# Dmx like 2 (DMXL2), Sus scrofa

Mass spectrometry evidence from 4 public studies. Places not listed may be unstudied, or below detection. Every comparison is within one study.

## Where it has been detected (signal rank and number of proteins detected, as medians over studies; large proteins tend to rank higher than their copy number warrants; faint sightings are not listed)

* cerebral cortex  rank 340 of 4600 (1 study)
* caudate nucleus  rank 400 of 5100 (1 study)
* anterior pituitary cells  rank 3400 of 6400 (1 study)
* pituitary gland  rank 4400 of 6400 (1 study)
* pancreatic ductal organoids  rank 5100 of 8300 (1 study)